Title: GRIA4, Glutamate receptor 4 in Homo sapiens

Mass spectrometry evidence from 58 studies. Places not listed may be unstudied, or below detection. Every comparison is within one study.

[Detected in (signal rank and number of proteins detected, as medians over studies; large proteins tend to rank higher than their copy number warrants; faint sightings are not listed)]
* vitreous humor  rank 290 of 650 (2 studies, 180 to 400)
* cerebrospinal fluid  rank 350 of 780 (19 studies, middle half 250 to 430)
* aqueous humor  rank 420 of 780 (5 studies, 360 to 620)
* temporal lobe  rank 1300 of 3800 (1 study)
* brain  rank 1600 of 5100 (3 studies, 1400 to 2300)
* parietal cortex  rank 1500 of 3700 (1 study)
* cerebellum  rank 1500 of 3700 (4 studies, 1200 to 1900)
* occipital cortex  rank 1600 of 3800 (1 study)
* prefrontal cortex  rank 2600 of 8500 (1 study)
* hippocampus  rank 2200 of 5000 (2 studies, 2100 to 2300)
* perirhinal cortex  rank 2200 of 4900 (1 study)
* entorhinal cortex  rank 2600 of 4800 (1 study)
* temporal cortex  rank 2700 of 4800 (2 studies, 2600 to 2800)
* iPSC-derived cortical neurons  rank 2700 of 4600 (1 study)
* CA1 region of hippocampus  rank 2900 of 5300 (1 study)
* cerebral cortex  rank 3000 of 5500 (4 studies, 2100 to 3400)
* white matter  rank 3800 of 6900 (1 study)
* iPSC-derived neurons  rank 3900 of 6900 (3 studies)
* induced neurons  rank 4600 of 8000 (2 studies, 3800 to 5500)
* cultured cancer cells  rank 5300 of 8300 (1 study)
* iPSC-derived neural cells  rank 5500 of 8300 (1 study)
* iPSC-derived dopaminergic neurons  rank 5800 of 8800 (1 study)

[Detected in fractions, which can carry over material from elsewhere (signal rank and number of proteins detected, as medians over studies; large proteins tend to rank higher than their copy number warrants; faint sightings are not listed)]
* cerebrospinal fluid, extracellular vesicles  rank 160 of 1300 (1 study)
* cerebrospinal fluid, bead-enriched fraction  rank 150 of 880 (1 study)
* cerebrospinal fluid, depleted of abundant proteins  rank 200 of 710 (1 study)

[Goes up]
* 10-week cortical organoids differentiated from human induced pluripotent stem cells vs human induced pluripotent stem cells (UCLiOO017-A-1 line) | cortical organoids (BrainPhys medium) vs undifferentiated iPSCs | quantified only in BrainPhys organoid (n=3)
* human neural stem cells differentiated in culture for 14 days vs human neural stem cells in culture | 14 days of differentiation (PBS) vs undifferentiated | 2.1x (n=3)
* human hiPSC-derived Ngn2-induced neurons vs human hiPSCs | Ngn2-induced neurons (18 days) vs hiPSCs | quantified only in iN neurons (n=2)
* human iPSC-derived NGN2-induced glial-free excitatory neurons (igNeurons) differentiated from iPSCs | 9 days of differentiation vs undifferentiated iPSCs | quantified only in Day 9 (n=3)
* human iPSC-derived NGN2-induced glial-free excitatory neurons (igNeurons) differentiated from iPSCs | day 15 vs day 9 of differentiation | 2.5x (n=3)
* human iPSC-derived NGN2-induced glial-free excitatory neurons (igNeurons) differentiated from iPSCs | day 40 neurons vs undifferentiated iPSCs | quantified only in Day 40 (n=3)
* human iPSC-derived cells carrying doxycycline-inducible NGN2, cultured feeder-free | day 7 of neuronal induction vs undifferentiated iPSCs | 3.6x (n=3)
* human iPSC-derived cells carrying doxycycline-inducible NGN2, cultured feeder-free | day 14 of neuronal induction vs undifferentiated iPSCs | 6.9x (n=3)
* human KOLF2.1J iPSCs differentiated into neurons in culture | day 7 of neuronal differentiation vs undifferentiated iPSCs | 3.4x (n=5)
* human KOLF2.1J iPSCs differentiated into neurons in culture | day 10 of neuronal differentiation vs undifferentiated iPSCs | 5.3x (n=5)
* human KOLF2.1J iPSCs differentiated into neurons in culture | day 14 of neuronal differentiation vs undifferentiated iPSCs | 8.2x (n=5)
* human KOLF2.1J iPSCs differentiated into neurons in culture | day 21 of neuronal differentiation vs undifferentiated iPSCs | 11x (n=5)
* human KOLF2.1J iPSCs differentiated into neurons in culture | day 28 of neuronal differentiation vs undifferentiated iPSCs | 8.8x (n=5)

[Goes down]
* laser-microdissected grey matter of temporal cortex from human post-mortem brain | semantic dementia vs non-demented controls | 1.6x (n=22)

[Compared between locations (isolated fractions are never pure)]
* extracellular vesicles isolated by density gradient from postmortem brain tissue of individuals with Alzheimer's disease | density fraction 7 (mitochondria-enriched EVs) vs fraction 4 (endo-lysosomal-enriched EVs) | 1.9x higher (n=8)
* Homo sapiens | crus II vs lobules I-IV | quantified only in Lobules I-IV (n=5, technical repeats)
* cortical brain tissue of healthy adult humans | isolated cerebral vessels vs bulk cortical tissue | 2.2x lower (n=4)
* Homo sapiens cerebrospinal fluid | extracellular vesicles vs input CSF | 3.1x higher (n=2, technical repeats)